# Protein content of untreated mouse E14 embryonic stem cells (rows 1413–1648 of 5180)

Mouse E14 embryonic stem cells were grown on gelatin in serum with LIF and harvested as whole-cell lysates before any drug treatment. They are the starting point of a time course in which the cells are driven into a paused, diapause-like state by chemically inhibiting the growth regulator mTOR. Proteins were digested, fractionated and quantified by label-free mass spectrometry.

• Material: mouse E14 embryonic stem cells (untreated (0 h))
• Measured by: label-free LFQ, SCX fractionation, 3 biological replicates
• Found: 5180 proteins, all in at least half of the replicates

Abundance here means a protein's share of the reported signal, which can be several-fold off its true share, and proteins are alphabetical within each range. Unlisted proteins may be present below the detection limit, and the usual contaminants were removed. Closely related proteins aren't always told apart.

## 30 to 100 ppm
• Adenosine kinase (Adk)
• Proteasomal ubiquitin receptor ADRM1 (Adrm1)
• Apoptosis-enhancing nuclease (Aen)
• Mitochondrial inner membrane m-AAA protease component AFG3L2 (Afg3l2)
• Ankyrin repeat domain-containing protein 17 (Ankrd17)
• Annexin A7 (Anxa7)
• AP-2 complex subunit mu (Ap2m1)
• Methylthioribulose-1-phosphate dehydratase (Apip)
• Rho GTPase-activating protein 1 (Arhgap1)
• Armadillo repeat-containing protein 10 (Armc10)
• Actin-related protein 2/3 complex subunit 1A (Arpc1a)
• Actin-related protein 2/3 complex subunit 4 (Arpc4)
• Tether containing UBX domain for GLUT4 (Aspscr1)
• Outer mitochondrial transmembrane helix translocase (Atad1)
• ATP synthase F(0) complex subunit k, mitochondrial (Atp5mk)
• BPTF-associated chromatin complex component 1 (Bacc1)
• Large proline-rich protein BAG6 (Bag6)
• Pre-mRNA-splicing factor SPF27 (Bcas2)
• Branched-chain-amino-acid aminotransferase, mitochondrial (Bcat2)
• 2-oxoisovalerate dehydrogenase subunit beta, mitochondrial (Bckdhb)
• B-TFIID TATA-box binding protein associated factor 1 (Btaf1)
• Cell cycle and apoptosis regulator protein 2 (Ccar2)
• Coiled-coil domain-containing protein 12 (Ccdc12)
• Translation initiation factor eIF2 assembly protein (Cdc123)
• Cell division cycle protein 27 homolog (Cdc27)
• Borealin (Cdca8)
• Cyclin-dependent kinase 9 (Cdk9)
• Centromere protein V (Cenpv)
• Centrosomal protein of 55 kDa (Cep55)
• Craniofacial development protein 1 (Cfdp1)
• CGG triplet repeat-binding protein 1 (Cggbp1)
• Chromatin assembly factor 1 subunit A (Chaf1a)
• Chromosome alignment-maintaining phosphoprotein 1 (Champ1)
• Chromodomain-helicase-DNA-binding protein 1 (Chd1)
• Charged multivesicular body protein 2a (Chmp2a)
• Chromatin target of PRMT1 protein (Chtop)
• Protein CIP2A (Cip2a)
• CDGSH iron-sulfur domain-containing protein 1 (Cisd1)
• Citron Rho-interacting kinase (Cit)
• CLIP-associating protein 1 (Clasp1)
• CCHC-type zinc finger nucleic acid binding protein (Cnbp)
• Calponin-2 (Cnn2)
• CCR4-NOT transcription complex subunit 10 (Cnot10)
• CCR4-NOT transcription complex subunit 3 (Cnot3)
• Cleavage and polyadenylation specificity factor subunit 4 (Cpsf4)
• Quinone oxidoreductase (Cryz)
• Casein kinase I isoform alpha (Csnk1a1)
• Catenin alpha-2 (Ctnna2)
• Src substrate cortactin (Cttn)
• Cytochrome c1, heme protein, mitochondrial (Cyc1)
• Cytoplasmic FMR1-interacting protein 1 (Cyfip1)
• Lipoamide acyltransferase component of branched-chain alpha-keto acid dehydrogenase complex, mitochondrial (Dbt)
• Dynactin subunit 1 (Dctn1)
• Dolichyl-diphosphooligosaccharide--protein glycosyltransferase 48 kDa subunit (Ddost)
• Probable ATP-dependent RNA helicase DDX52 (Ddx52)
• ATP-dependent RNA helicase DDX54 (Ddx54)
• Deoxyribose-phosphate aldolase (Dera)
• ATP-dependent RNA helicase DHX29 (Dhx29)
• DnaJ homolog subfamily B member 1 (Dnajb1)
• Developmentally-regulated GTP-binding protein 2 (Drg2)
• Dual specificity protein phosphatase (Dusp9)
• Dynein light chain roadblock-type 1 (Dynlrb1)
• Eukaryotic translation elongation factor 1 epsilon-1 (Eef1e1)
• Eukaryotic translation initiation factor 1A (Eif1a)
• Translation initiation factor eIF2B subunit beta (Eif2b2)
• Translation initiation factor eIF2B subunit epsilon (Eif2b5)
• Eukaryotic translation initiation factor 4E type 2 (Eif4e2)
• Embigin (Emb)
• Ribosomal RNA small subunit methyltransferase NEP1 (Emg1)
• Bifunctional epoxide hydrolase 2 (Ephx2)
• Erlin-2 (Erlin2)
• S-formylglutathione hydrolase (Esd)
• Exosome complex component RRP4 (Exosc2)
• Exosome complex exonuclease RRP42 (Exosc7)
• Exosome complex component RRP43 (Exosc8)
• FAS-associated factor 1 (Faf1)
• Protein FAM136A (Fam136a)
• Peptidyl-prolyl cis-trans isomerase FKBP9 (Fkbp9)
• Fragile X messenger ribonucleoprotein 1 (Fmr1)
• RNA-binding protein FXR2 (Fxr2)
• Gamma-aminobutyric acid receptor-associated protein-like 2 (Gabarapl2)
• GA-binding protein alpha chain (Gabpa)
• Galactokinase (Galk1)
• 2-amino-3-ketobutyrate coenzyme A ligase, mitochondrial (Gcat)
• GDP-L-fucose synthase (Gfus)
• Guanine nucleotide-binding protein G(i) subunit alpha-2 (Gnai2/Gnai1)
• Golgi reassembly-stacking protein 2 (Gorasp2)
• Glutamate-rich WD repeat-containing protein 1 (Grwd1)
• General transcription factor IIE subunit 2 (Gtf2e2)
• General transcription factor IIF subunit 2 (Gtf2f2)
• G2 and S phase-expressed protein 1 (Gtse1)
• Guanylate kinase (Guk1)
• HBS1-like protein (Hbs1l)
• HEAT repeat-containing protein 3 (Heatr3)
• High mobility group protein HMG-I/HMG-Y (Hmga1)
• Heme oxygenase 1 (Hmox1)
• Isoleucine--tRNA ligase, mitochondrial (Iars2)
• Isocitrate dehydrogenase [NAD] subunit gamma 1, mitochondrial (Idh3g)
• Uncharacterized protein C11orf98 homolog (Ints5)
• Integrator complex subunit 9 (Ints9)
• Iron-responsive element-binding protein 2 (Ireb2)
• Probable JmjC domain-containing histone demethylation protein 2C (Jmjd1c)
• Chromosome-associated kinesin KIF4 (Kif4)
• Importin subunit alpha-5 (Kpna1)
• Kinectin (Ktn1)
• La-related protein 4 (Larp4)
• RNA polymerase-associated protein LEO1 (Leo1)
• Prelamin-A/C (Lmna)
• Lamin-B2 (Lmnb2)
• Putative RNA-binding protein Luc7-like 1 (Luc7l)
• RNA N(6)-adenosine-methyltransferase METTL16 (Mettl16)
• Protein MIX23 (Mix23)
• Mannose-6-phosphate isomerase (Mpi)
• 3-mercaptopyruvate sulfurtransferase (Mpst)
• Double-strand break repair protein MRE11 (Mre11)
• Large ribosomal subunit protein uL11m (Mrpl11)
• Large ribosomal subunit protein uL13m (Mrpl13)
• Large ribosomal subunit protein uL15m (Mrpl15)
• Large ribosomal subunit protein mL49 (Mrpl49)
• Small ribosomal subunit protein mS23 (Mrps23)
• Small ribosomal subunit protein mS35 (Mrps35)
• Small ribosomal subunit protein uS5m (Mrps5)
• RNA-binding protein Musashi homolog 2 (Msi2)
• Protein misato homolog 1 (Msto1)
• Metastasis-associated protein MTA1 (Mta1)
• Mitochondrial carrier homolog 2 (Mtch2)
• Major vault protein (Mvp)
• c-Myc-binding protein (Mycbp)
• Myosin regulatory light chain 12B (Myl12b/Myl9)
• H/ACA ribonucleoprotein complex non-core subunit NAF1 (Naf1)
• NAD(P)H-hydrate epimerase (Naxe)
• Condensin complex subunit 2 (Ncaph)
• Nuclear cap-binding protein subunit 1 (Ncbp1)
• NADH dehydrogenase [ubiquinone] 1 alpha subcomplex subunit 10, mitochondrial (Ndufa10)
• NADH dehydrogenase [ubiquinone] 1 alpha subcomplex subunit 12 (Ndufa12)
• 60S ribosome subunit biogenesis protein NIP7 homolog (Nip7)
• Nischarin (Nisch)
• 60S ribosomal export protein NMD3 (Nmd3)
• Ribosome biogenesis protein NOP53 (Nop53)
• N-acetylneuraminate lyase (Npl)
• Nuclear protein localization protein 4 homolog (Nploc4)
• Ribosome biogenesis protein NSA2 homolog (Nsa2)
• Nucleoporin Nup37 (Nup37)
• Nuclear pore complex protein Nup85 (Nup85)
• Nuclear pore complex protein Nup88 (Nup88)
• Dynamin-like GTPase OPA1, mitochondrial (Opa1)
• OTU domain-containing protein 4 (Otud4)
• Protein kinase C and casein kinase substrate in neurons protein 2 (Pacsin2)
• p21-activated protein kinase-interacting protein 1 (Pak1ip1)
• Serine/threonine-protein kinase PAK 4 (Pak4)
• Poly(ADP-ribose) glycohydrolase (Parg)
• Pericentrin (Pcnt)
• Programmed cell death protein 2 (Pdcd2)
• Phosducin-like protein 3 (Pdcl3)
• Xaa-Pro dipeptidase (Pepd)
• Membrane-associated progesterone receptor component 1 (Pgrmc1)
• Serine/threonine-protein kinase PLK1 (Plk1)
• Pogo transposable element with ZNF domain (Pogz)
• DNA polymerase alpha subunit B (Pola2)
• DNA-directed RNA polymerase I subunit RPA2 (Polr1b)
• DNA-directed RNA polymerases I and III subunit RPAC2 (Polr1d)
• DNA-directed RNA polymerase II subunit RPB3 (Polr2c)
• DNA-directed RNA polymerases I, II, and III subunit RPABC5 (Polr2l)
• NADPH--cytochrome P450 reductase (Por)
• Suppressor of SWI4 1 homolog (Ppan)
• Peptidyl-prolyl cis-trans isomerase G (Ppig)
• Serine/threonine-protein phosphatase PP1-beta catalytic subunit (Ppp1cb)
• Nuclear inhibitor of protein phosphatase 1 (Ppp1r8)
• Serine/threonine-protein phosphatase 5 (Ppp5c)
• Thioredoxin-dependent peroxide reductase, mitochondrial (Prdx3)
• Protein PRRC2B (Prrc2b)
• 26S proteasome non-ATPase regulatory subunit 9 (Psmd9)
• Proteasome activator complex subunit 1 (Psme1)
• Small ribosomal subunit protein mS39 (Ptcd3)
• Serine/threonine-protein phosphatase 2A activator (Ptpa)
• Tyrosine-protein phosphatase non-receptor type 23 (Ptpn23)
• Pumilio homolog 1 (Pum1)
• Pseudouridylate synthase 7 homolog (Pus7)
• Ester hydrolase C11orf54 homolog (Q91V76)
• RNA-binding protein 7 (Rbm7)
• Replication protein A 32 kDa subunit (Rpa2)
• Ribosome production factor 2 homolog (Rpf2)
• Ribonucleoside-diphosphate reductase subunit M2 (Rrm2)
• RRP15-like protein (Rrp15)
• Histone deacetylase complex subunit SAP18 (Sap18)
• Small COPII coat GTPase SAR1A (Sar1a)
• Ribosome maturation protein SBDS (Sbds)
• Protein strawberry notch homolog 1 (Sbno1)
• SR-related and CTD-associated factor 4 (Scaf4)
• Secretory carrier-associated membrane protein 3 (Scamp3)
• Sterol carrier protein 2 (Scp2)
• Splicing regulator SDE2 (Sde2)
• Vesicle-trafficking protein SEC22b (Sec22b)
• Histone-lysine N-methyltransferase SETDB1 (Setdb1)
• Swi5-dependent recombination DNA repair protein 1 homolog (Sfr1)
• SAFB-like transcription modulator (Sltm)
• U1 small nuclear ribonucleoprotein 70 kDa (Snrnp70)
• Sperm-associated antigen 7 (Spag7)
• S1 RNA-binding domain-containing protein 1 (Srbd1)
• Signal recognition particle 9 kDa protein (Srp9)
• Signal recognition particle receptor subunit alpha (Srpra)
• Translocon-associated protein subunit alpha (Ssr1)
• Spermatid perinuclear RNA-binding protein (Strbp)
• Small ubiquitin-related modifier 1 (Sumo1)
• Surfeit locus protein 6 (Surf6)
• Polycomb protein Suz12 (Suz12)
• Transforming acidic coiled-coil-containing protein 3 (Tacc3)
• Transcription initiation factor TFIID subunit 7 (Taf7)
• Testis-expressed protein 10 (Tex10)
• TFG protein (Tfg)
• Thyroid hormone receptor-associated protein 3 (Thrap3)
• tRNA (guanine(6)-N(2))-methyltransferase THUMP3 (Thumpd3)
• Nucleolysin TIAR (Tial1)
• Fructose-2,6-bisphosphatase TIGAR (Tigar)
• Mitochondrial import inner membrane translocase subunit TIM44 (Timm44)
• Mitochondrial import inner membrane translocase subunit Tim8 A (Timm8a1)
• Talin-2 (Tln2)
• TP53-binding protein 1 (Tp53bp1)
• Transcription intermediary factor 1-alpha (Trim24)
• tRNA (adenine(58)-N(1))-methyltransferase non-catalytic subunit TRM6 (Trmt6)
• Tetratricopeptide repeat protein 1 (Ttc1)
• Tubulin--tyrosine ligase-like protein 12 (Ttll12)
• Titin (Ttn)
• Thymidylate synthase (Tyms)
• Uridine-cytidine kinase 2 (Uck2)
• UDP-glucose 6-dehydrogenase (Ugdh)
• Cytochrome b-c1 complex subunit Rieske, mitochondrial (Uqcrfs1)
• Uroporphyrinogen decarboxylase (Urod)
• Ubiquitin carboxyl-terminal hydrolase 19 (Usp19)
• U3 small nucleolar RNA-associated protein 4 homolog (Utp4)
• WW domain-binding protein 11 (Wbp11)
• Exportin-7 (Xpo7)
• Zinc finger C3HC-type protein 1 (Zc3hc1)
• Zinc finger MYM-type protein 4 (Zmym4)
• Zinc finger protein 532 (Znf532)
• E3 ubiquitin-protein ligase ZNF598 (Znf598)